Cuta (Protein CutA), Rattus norvegicus

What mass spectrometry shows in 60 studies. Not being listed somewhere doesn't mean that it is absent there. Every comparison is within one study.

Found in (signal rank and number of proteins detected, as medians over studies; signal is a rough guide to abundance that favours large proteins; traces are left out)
• intestinal fluid | #18 of 480 (1 study)
• muscle | #430 of 1400 (1 study)
• lung | #980 of 7600 (2 studies, 470 to 1500)
• PC12 cells | #700 of 2900 (2 studies, 180 to 1200)
• submandibular gland | #980 of 4700 (1 study)
• cardiomyocytes | #860 of 3500 (2 studies, 780 to 950)
• ovary | #730 of 2400 (1 study)
• skeletal muscle | #1000 of 3400 (1 study)
• bone marrow mesenchymal stromal cells | #1500 of 7300 (1 study)
• INS-1 cells | #1300 of 4600 (1 study)
• cochlea | #860 of 2000 (1 study)
• heart | #1100 of 3200 (8 studies, middle half 910 to 1400)
• atrial cardiomyocytes | #1400 of 4400 (1 study)
• heart left ventricle | #1200 of 3300 (2 studies, 1200 to 1300)
• kidney | #1400 of 4000 (6 studies, 810 to 4200)
• testis | #1200 of 3000 (4 studies, 690 to 1900)
• NR8383 cells | #2000 of 6000 (1 study)
• brain | #1500 of 3200 (6 studies, 670 to 1900)
• hippocampus | #1900 of 4400 (7 studies, 790 to 4400)
• liver | #1600 of 3300 (11 studies, middle half 1000 to 2100)
• INS-1 832/13 cells | #1600 of 3200 (1 study)
• oligodendrocyte precursor cells | #1700 of 3400 (1 study)
• spleen | #1500 of 2600 (1 study)
• cardiac fibroblasts | #1600 of 2800 (1 study)
• left atrium | #2400 of 5600 (1 study)
• cortical neurons | #1800 of 3300 (2 studies, 980 to 2700)
• RCS cells | #1800 of 3400 (1 study)
• right atrium | #2400 of 5700 (1 study)
• thymus | #2000 of 3800 (1 study)
• astrocytes | #2000 of 3700 (1 study)
• spinal cord | #2500 of 5500 (4 studies, 1700 to 3700)
• frontal cortex | #2600 of 5800 (2 studies, 1900 to 3300)
• right ventricle | #2700 of 5300 (1 study)
• left ventricle | #2800 of 5400 (1 study)
• nucleus accumbens | #3300 of 5900 (2 studies, 2600 to 3900)
• INS-1E cells | #3600 of 6300 (2 studies, 1400 to 5800)
• medial prefrontal cortex | #3100 of 4500 (1 study)
• kidney tubules | #3700 of 5900 (1 study)
• glomerulus | #4000 of 6200 (1 study)

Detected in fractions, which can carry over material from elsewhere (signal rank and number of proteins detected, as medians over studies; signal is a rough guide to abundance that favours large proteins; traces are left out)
• liver, microsomes | #1500 of 5400 (1 study)

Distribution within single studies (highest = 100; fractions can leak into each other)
• fractions of INS-1E cells: cytoplasm 100, membranes 21, whole 19, nucleus 6

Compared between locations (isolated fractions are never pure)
• cardiac fibroblasts vs cardiomyocytes, in Rattus norvegicus: 3× lower (n=3)
• cytoplasm vs total lysate, in Rattus norvegicus INS-1E cells: 3.7× higher (n=3)
• kidney vs lung, in Rattus norvegicus: 2.3× higher (n=8, technical repeats)
• lung vs kidney, in Rattus norvegicus: 1.9× lower (n=4)
• skeletal muscle vs liver, both fresh frozen, in Rattus norvegicus: 2.2× higher (n=4)